APEX2-LC3B proximity labeling of autophagosome-enriched fractions in human U2OS cells: biotinylated versus non-biotinylated control

Human U2OS osteosarcoma cells expressing the autophagosome marker LC3B fused to the peroxidase APEX2 were given biotin-phenol and a brief hydrogen peroxide pulse, which makes APEX2 biotinylate proteins within about 20 nanometres of LC3B. Control cells received biotin-phenol but no peroxide, so any protein they yield is background binding to the beads. Bafilomycin A1 was added to both to block lysosomal degradation and let autophagosomes build up. An autophagosome-rich, protease-protected fraction was prepared and biotinylated proteins were captured on NeutrAvidin beads.

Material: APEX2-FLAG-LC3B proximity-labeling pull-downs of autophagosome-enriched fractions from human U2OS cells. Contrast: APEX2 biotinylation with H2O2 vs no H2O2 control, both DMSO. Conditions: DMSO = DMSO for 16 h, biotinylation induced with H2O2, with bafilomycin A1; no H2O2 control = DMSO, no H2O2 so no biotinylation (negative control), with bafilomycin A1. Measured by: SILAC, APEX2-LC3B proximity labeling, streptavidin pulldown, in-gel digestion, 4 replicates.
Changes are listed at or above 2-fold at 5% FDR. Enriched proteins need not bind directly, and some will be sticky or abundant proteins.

Of 367 proteins compared, 35 were enriched.

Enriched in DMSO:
symbol	protein_id	protein_name	fold_change
FRYL	O94915	Protein furry homolog-like	9.6x
FLNA	P21333	Filamin-A	6.8x
FLNC	Q14315	Filamin-C	6.6x
ITGB1	P05556	Integrin beta-1	6.5x
PDCD6IP	Q8WUM4	Programmed cell death 6-interacting protein	5.5x
SCRIB	Q14160	Protein scribble homolog	5.4x
DLG1	Q12959	Disks large homolog 1	5.2x
EIF4G1	Q04637	Eukaryotic translation initiation factor 4 gamma 1	5.2x
AXL	P30530	Tyrosine-protein kinase receptor UFO	4.7x
CTNND1	O60716	Catenin delta-1	4.6x
CTNNB1	P35222	Catenin beta-1	4.2x
IPO7	O95373	Importin-7	4x
PPP2R1A	P30153	Serine/threonine-protein phosphatase 2A 65 kDa regulatory subunit A alpha isoform	3.9x
EPB41L2	O43491	Band 4.1-like protein 2	3.7x
FLNB	O75369	Filamin-B	3.7x
MAP4	P27816	Microtubule-associated protein 4	3.7x
TLN1	Q9Y490	Talin-1	3.7x
IQGAP1	P46940	Ras GTPase-activating-like protein IQGAP1	3.3x
HMGCS1	Q01581	Hydroxymethylglutaryl-CoA synthase, cytoplasmic	3.2x
MYO1B	O43795	Unconventional myosin-Ib	3.2x
HLA-A	P04439	HLA class I histocompatibility antigen, A alpha chain	3x
DYNC1H1	Q14204	Cytoplasmic dynein 1 heavy chain 1	2.9x
ECE1	P42892	Endothelin-converting enzyme 1	2.9x
MAP1LC3B/MAP1LC3B2/MAP1LC3A	Q9GZQ8	Microtubule-associated protein 1 light chain 3 beta	2.9x
TPM3	P06753	Tropomyosin alpha-3 chain	2.8x
ACLY	P53396	ATP-citrate synthase	2.8x
FASN	P49327	Fatty acid synthase	2.8x
EPB41L3	Q9Y2J2	Band 4.1-like protein 3	2.8x
CLTC	Q00610	Clathrin heavy chain 1	2.8x
CAD	P27708	Multifunctional protein CAD	2.6x
VCP	P55072	Transitional endoplasmic reticulum ATPase	2.5x
EZR	P15311	Ezrin	2.4x
HSPH1	Q92598	Heat shock protein 105 kDa	2.3x
TGM2	P21980	Protein-glutamine gamma-glutamyltransferase 2	2.1x
EPRS1	P07814	Bifunctional glutamate/proline--tRNA ligase	2x

LC3 itself is recovered well above the unlabeled control, which shows the bait was biotinylated. Many of the most enriched proteins belong to cell adhesion and the cortical membrane: integrin beta-1, beta- and delta-catenin, filamins, talin, scribble, DLG1 and the receptor kinase AXL. This is an enrichment over a bead-binding control, not a measure of how abundant each protein is in autophagosomes.